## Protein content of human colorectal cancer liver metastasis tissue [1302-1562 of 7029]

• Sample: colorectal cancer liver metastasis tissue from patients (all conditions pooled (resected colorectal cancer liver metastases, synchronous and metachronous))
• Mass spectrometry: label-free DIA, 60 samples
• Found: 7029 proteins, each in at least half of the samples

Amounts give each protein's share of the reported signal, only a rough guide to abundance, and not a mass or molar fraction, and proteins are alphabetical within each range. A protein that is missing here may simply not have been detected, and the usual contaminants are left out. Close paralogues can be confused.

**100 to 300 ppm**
• ACOT7 (Cytosolic acyl coenzyme A thioester hydrolase)
• ACSM2B/ACSM2A (Acyl-coenzyme A synthetase ACSM2B, mitochondrial)
• ADD1 (Alpha-adducin)
• ADD3 (Gamma-adducin)
• ADSS2 (Adenylosuccinate synthetase isozyme 2)
• AGK (Acylglycerol kinase, mitochondrial)
• AGRN (Agrin)
• AIMP2 (Aminoacyl tRNA synthase complex-interacting multifunctional protein 2)
• ALAD (Delta-aminolevulinic acid dehydratase)
• ALDH3A2 (Aldehyde dehydrogenase family 3 member A2)
• ALDH5A1 (Succinate-semialdehyde dehydrogenase, mitochondrial)
• ANP32E (Acidic leucine-rich nuclear phosphoprotein 32 family member E)
• AOX1 (Aldehyde oxidase)
• AP1G1 (AP-1 complex subunit gamma-1)
• AP1M1 (AP-1 complex subunit mu-1)
• AP2A2 (AP-2 complex subunit alpha-2)
• ARL3 (ADP-ribosylation factor-like protein 3)
• ARRB1/SAG (Beta-arrestin-1)
• ATAD3A (ATPase family AAA domain-containing protein 3A)
• ATG3 (Ubiquitin-like-conjugating enzyme ATG3)
• ATP6V0D1 (V-type proton ATPase subunit d 1)
• ATP6V1G1 (V-type proton ATPase subunit G 1)
• BAX (Apoptosis regulator BAX)
• BDH2 (Dehydrogenase/reductase SDR family member 6)
• BOLA2 (BolA-like protein 2)
• BZW2 (eIF5-mimic protein 1)
• C11orf54 (Ester hydrolase C11orf54)
• C6 (Complement component C6)
• CACYBP (Calcyclin-binding protein)
• CARS1 (Cysteine--tRNA ligase, cytoplasmic)
• CAVIN1 (Caveolae-associated protein 1)
• CCAR2 (Cell cycle and apoptosis regulator protein 2)
• CCT6B (T-complex protein 1 subunit zeta-2)
• CD14 (Monocyte differentiation antigen CD14)
• CD74 (HLA class II histocompatibility antigen gamma chain)
• CFI (Complement factor I)
• CHDH (Choline dehydrogenase, mitochondrial)
• CIAPIN1 (Anamorsin)
• CISD1 (CDGSH iron-sulfur domain-containing protein 1)
• CLDN4 (Claudin-4)
• CLIC4 (Chloride intracellular channel protein 4)
• CMAS (N-acylneuraminate cytidylyltransferase)
• CMBL (Carboxymethylenebutenolidase homolog)
• CNP (2',3'-cyclic-nucleotide 3'-phosphodiesterase)
• COX7C (Cytochrome c oxidase subunit 7C, mitochondrial)
• CPB2 (Carboxypeptidase B2)
• CPSF6 (Cleavage and polyadenylation specificity factor subunit 6)
• CST3 (Cystatin-C)
• CTSC (Dipeptidyl peptidase 1)
• CYB5R1 (NADH-cytochrome b5 reductase 1)
• CYBA (Cytochrome b-245 light chain)
• CYFIP1 (Cytoplasmic FMR1-interacting protein 1)
• CYP2S1 (Cytochrome P450 2S1)
• DDX19B/DDX19A (ATP-dependent RNA helicase DDX19B)
• DDX46 (Probable ATP-dependent RNA helicase DDX46)
• DDX6 (Probable ATP-dependent RNA helicase DDX6)
• DHCR7 (7-dehydrocholesterol reductase)
• DHRS7 (Dehydrogenase/reductase SDR family member 7)
• DKC1 (H/ACA ribonucleoprotein complex subunit DKC1)
• DNAJA2 (DnaJ homolog subfamily A member 2)
• DNAJB1 (DnaJ homolog subfamily B member 1)
• DNAJB11 (DnaJ homolog subfamily B member 11)
• DNAJC3 (DnaJ homolog subfamily C member 3)
• DTYMK (Thymidylate kinase)
• DUSP3 (Dual specificity protein phosphatase 3)
• DYNC1I2 (Cytoplasmic dynein 1 intermediate chain 2)
• DYNC1LI2 (Cytoplasmic dynein 1 light intermediate chain 2)
• DYNLL2/DYNLL1 (Dynein light chain 2, cytoplasmic)
• EIF1B/EIF1 (Eukaryotic translation initiation factor 1b)
• EIF3D (Eukaryotic translation initiation factor 3 subunit D)
• EIF3E (Eukaryotic translation initiation factor 3 subunit E)
• EIF3I (Eukaryotic translation initiation factor 3 subunit I)
• EIF3L (Eukaryotic translation initiation factor 3 subunit L)
• EIF4E (Eukaryotic translation initiation factor 4E)
• EIF4G1 (Eukaryotic translation initiation factor 4 gamma 1)
• EIF4G2 (Eukaryotic translation initiation factor 4 gamma 2)
• EIF5 (Eukaryotic translation initiation factor 5)
• EIF5B (Eukaryotic translation initiation factor 5B)
• EML2 (Echinoderm microtubule-associated protein-like 2)
• EPS8L2 (Epidermal growth factor receptor kinase substrate 8-like protein 2)
• EPX (Eosinophil peroxidase)
• ERGIC1 (Endoplasmic reticulum-Golgi intermediate compartment protein 1)
• ERH (Enhancer of rudimentary homolog)
• F12 (Coagulation factor XII)
• FAU (Ubiquitin-like FUBI-ribosomal protein eS30 fusion protein)
• FCER1G (High affinity immunoglobulin epsilon receptor subunit gamma)
• FDXR (NADPH:adrenodoxin oxidoreductase, mitochondrial)
• FERMT1 (Fermitin family homolog 1)
• FHL2 (Four and a half LIM domains protein 2)
• FLOT1 (Flotillin-1)
• FLOT2 (Flotillin-2)
• FTCD (Formimidoyltransferase-cyclodeaminase)
• GCHFR (GTP cyclohydrolase 1 feedback regulatory protein)
• GFM1 (Elongation factor G, mitochondrial)
• GGCT (Gamma-glutamylcyclotransferase)
• GGT5 (Glutathione hydrolase 5 proenzyme)
• GK3/GK (Glycerol kinase 3)
• GLS (Glutaminase kidney isoform, mitochondrial)
• GLUL (Glutamine synthetase)
• GMPPB (Mannose-1-phosphate guanylyltransferase catalytic subunit beta)
• GMPS (GMP synthase [glutamine-hydrolyzing])
• GNA11 (Guanine nucleotide-binding protein subunit alpha-11)
• GNA13 (Guanine nucleotide-binding protein subunit alpha-13)
• GNB3/GNB1 (Guanine nucleotide-binding protein G(I)/G(S)/G(T) subunit beta-3)
• GPX4 (Phospholipid hydroperoxide glutathione peroxidase GPX4)
• GSTM3 (Glutathione S-transferase Mu 3)
• H1-4 (Histone H1.4)
• HAGH (Hydroxyacylglutathione hydrolase, mitochondrial)
• HCLS1 (Hematopoietic lineage cell-specific protein)
• HDHD3 (Haloacid dehalogenase-like hydrolase domain-containing protein 3)
• HK3 (Hexokinase-3)
• HMGCL (Hydroxymethylglutaryl-CoA lyase, mitochondrial)
• HMGN1 (Non-histone chromosomal protein HMG-14)
• HPD (4-hydroxyphenylpyruvate dioxygenase)
• HSP90AB4P (Putative heat shock protein HSP 90-beta 4)
• ICAM1 (Intercellular adhesion molecule 1)
• IGF2BP2 (Insulin-like growth factor 2 mRNA-binding protein 2)
• IGHV1-18 (Immunoglobulin heavy variable 1-18)
• IGKV1-33/IGKV1D-33 (Immunoglobulin kappa variable 1-33)
• IGKV3D-20 (Immunoglobulin kappa variable 3D-20)
• ILK (Scaffold protein ILK)
• IMPA1 (Inositol monophosphatase 1)
• ISOC1 (Isochorismatase domain-containing protein 1)
• ITGA1 (Integrin alpha-1)
• ITGA5 (Integrin alpha-5)
• ITGB4 (Integrin beta-4)
• ITPA (Inosine triphosphate pyrophosphatase)
• KIF5C/KIF5A/KIF5B (Kinesin heavy chain isoform 5C)
• LAMA4 (Laminin subunit alpha-4)
• LANCL1 (Glutathione S-transferase LANCL1)
• LETM1 (Mitochondrial proton/calcium exchanger protein)
• LRG1 (Leucine-rich alpha-2-glycoprotein)
• LRP1 (Prolow-density lipoprotein receptor-related protein 1)
• LTBP2 (Latent-transforming growth factor beta-binding protein 2)
• M6PR (Cation-dependent mannose-6-phosphate receptor)
• MACROD1 (ADP-ribose glycohydrolase MACROD1)
• MACROH2A2 (Core histone macro-H2A.2)
• MAPK3 (Mitogen-activated protein kinase 3)
• MBOAT7 (Membrane-bound acylglycerophosphatidylinositol O-acyltransferase MBOAT7)
• MESD (LRP chaperone MESD)
• MFAP4 (Microfibril-associated glycoprotein 4)
• MOB4 (MOB-like protein phocein)
• MRPL23 (Large ribosomal subunit protein uL23m)
• MT-ATP6 (ATP synthase F(0) complex subunit a)
• MTAP (S-methyl-5'-thioadenosine phosphorylase)
• MYO1F (Unconventional myosin-If)
• NADK2 (NAD kinase 2, mitochondrial)
• NCF1B/NCF1C/NCF1 (Putative neutrophil cytosol factor 1B)
• NDUFA11 (NADH dehydrogenase [ubiquinone] 1 alpha subcomplex subunit 11)
• NDUFA5 (NADH dehydrogenase [ubiquinone] 1 alpha subcomplex subunit 5)
• NDUFA8 (NADH dehydrogenase [ubiquinone] 1 alpha subcomplex subunit 8)
• NDUFB3 (NADH dehydrogenase [ubiquinone] 1 beta subcomplex subunit 3)
• NDUFB6 (NADH dehydrogenase [ubiquinone] 1 beta subcomplex subunit 6)
• NDUFS7 (NADH dehydrogenase [ubiquinone] iron-sulfur protein 7, mitochondrial)
• NDUFS8 (NADH dehydrogenase [ubiquinone] iron-sulfur protein 8, mitochondrial)
• NDUFV1 (NADH dehydrogenase [ubiquinone] flavoprotein 1, mitochondrial)
• NMT1 (Glycylpeptide N-tetradecanoyltransferase 1)
• NOMO1/NOMO2/NOMO3 (BOS complex subunit NOMO1)
• NPC2 (NPC intracellular cholesterol transporter 2)
• NSUN2 (RNA cytosine C(5)-methyltransferase NSUN2)
• NUCB1 (Nucleobindin-1)
• OAT (Ornithine aminotransferase, mitochondrial)
• OCIAD2 (OCIA domain-containing protein 2)
• OSTC (Oligosaccharyltransferase complex subunit OSTC)
• PABPC4 (Polyadenylate-binding protein 4)
• PAFAH1B2 (Platelet-activating factor acetylhydrolase IB subunit alpha2)
• PAK2 (Serine/threonine-protein kinase PAK 2)
• PAPSS2 (Bifunctional 3'-phosphoadenosine 5'-phosphosulfate synthase 2)
• PARVA (Alpha-parvin)
• PBDC1 (Protein PBDC1)
• PDCD10 (Programmed cell death protein 10)
• PDIA5 (Protein disulfide-isomerase A5)
• PDXDC1/PDXDC2P (Pyridoxal-dependent decarboxylase domain-containing protein 1)
• PEPD (Xaa-Pro dipeptidase)
• PGLYRP2 (N-acetylmuramoyl-L-alanine amidase)
• PIAS4 (E3 SUMO-protein ligase PIAS4)
• PICALM (Phosphatidylinositol-binding clathrin assembly protein)
• PKP2 (Plakophilin-2)
• PLBD1 (Phospholipase B-like 1)
• PLIN2 (Perilipin-2)
• PML (Protein PML)
• PMPCB (Mitochondrial-processing peptidase subunit beta)
• PREB (Guanine nucleotide-exchange factor SEC12)
• PRKAG1/PRKAG2 (5'-AMP-activated protein kinase subunit gamma-1)
• PRKAR1A (cAMP-dependent protein kinase type I-alpha regulatory subunit)
• PRMT5 (Protein arginine N-methyltransferase 5)
• PRPF8 (Pre-mRNA-processing-splicing factor 8)
• PSMD4 (26S proteasome non-ATPase regulatory subunit 4)
• PSMD6 (26S proteasome non-ATPase regulatory subunit 6)
• PSPC1 (Paraspeckle component 1)
• PTGES2 (Prostaglandin E synthase 2)
• PTPN1 (Tyrosine-protein phosphatase non-receptor type 1)
• PYCARD (Apoptosis-associated speck-like protein containing a CARD)
• PYCR2 (Pyrroline-5-carboxylate reductase 2)
• QSOX1 (Sulfhydryl oxidase 1)
• RAB1C/RAB1B (Putative Ras-related protein Rab-1C)
• RAB25 (Ras-related protein Rab-25)
• RAB35 (Ras-related protein Rab-35)
• RAB5A (Ras-related protein Rab-5A)
• RCC1 (Regulator of chromosome condensation)
• RCN3 (Reticulocalbin-3)
• RELA (Transcription factor p65)
• RER1 (Protein RER1)
• RPS6KA3 (Ribosomal protein S6 kinase alpha-3)
• S100A13 (Protein S100-A13)
• SAE1 (SUMO-activating enzyme subunit 1)
• SAFB (Scaffold attachment factor B1)
• SAP18 (Histone deacetylase complex subunit SAP18)
• SARNP (SAP domain-containing ribonucleoprotein)
• SBDS (Ribosome maturation protein SBDS)
• SERPINA6 (Corticosteroid-binding globulin)
• SF1 (Splicing factor 1)
• SF3A1 (Splicing factor 3A subunit 1)
• SHMT1 (Serine hydroxymethyltransferase, cytosolic)
• SLC25A10 (Mitochondrial dicarboxylate carrier)
• SLC3A2 (Amino acid transporter heavy chain SLC3A2)
• SNRNP40 (U5 small nuclear ribonucleoprotein 40 kDa protein)
• SNX12 (Sorting nexin-12)
• SNX9 (Sorting nexin-9)
• SPCS1 (Signal peptidase complex subunit 1)
• SRM (Spermidine synthase)
• SRPRB (Signal recognition particle receptor subunit beta)
• SRRT (Serrate RNA effector molecule homolog)
• SRSF10 (Serine/arginine-rich splicing factor 10)
• SRSF11 (Serine/arginine-rich splicing factor 11)
• SRSF9 (Serine/arginine-rich splicing factor 9)
• SSRP1 (FACT complex subunit SSRP1)
• STARD10 (START domain-containing protein 10)
• STAT3 (Signal transducer and activator of transcription 3)
• STK24/STK26 (Serine/threonine-protein kinase 24)
• STRAP (Serine-threonine kinase receptor-associated protein)
• STX12 (Syntaxin-12)
• SUGT1 (Protein SGT1 homolog)
• SUMF2 (Inactive C-alpha-formylglycine-generating enzyme 2)
• TAX1BP3 (Tax1-binding protein 3)
• TBCB (Tubulin-folding cofactor B)
• THRAP3 (Thyroid hormone receptor-associated protein 3)
• TIMM44 (Mitochondrial import inner membrane translocase subunit TIM44)
• TK2 (Thymidine kinase 2, mitochondrial)
• TM9SF3 (Transmembrane 9 superfamily member 3)
• TMA7 (Translation machinery-associated protein 7)
• TMEM33 (Transmembrane protein 33)
• TMEM97 (Sigma intracellular receptor 2)
• TNPO1 (Transportin-1)
• TOMM20 (Mitochondrial import receptor subunit TOM20 homolog)
• TOMM70 (Mitochondrial import receptor subunit TOM70)
• TOR1AIP1 (Torsin-1A-interacting protein 1)
• TPP2 (Tripeptidyl-peptidase 2)
• TSFM (Elongation factor Ts, mitochondrial)
• TTLL12 (Tubulin--tyrosine ligase-like protein 12)
• TXNDC12 (Thioredoxin domain-containing protein 12)
• TXNRD1 (Thioredoxin reductase 1, cytoplasmic)
• UBE2D3/UBE2D2 (Ubiquitin-conjugating enzyme E2 D3)
• UBE2M (NEDD8-conjugating enzyme Ubc12)
• UPF1 (Regulator of nonsense transcripts 1)
• UQCRQ (Cytochrome b-c1 complex subunit 8)
• USP7 (Ubiquitin carboxyl-terminal hydrolase 7)
• XPNPEP1 (Xaa-Pro aminopeptidase 1)
• XPO1 (Exportin-1)
• XRN2 (5'-3' exoribonuclease 2)
• YARS1 (Tyrosine--tRNA ligase, cytoplasmic)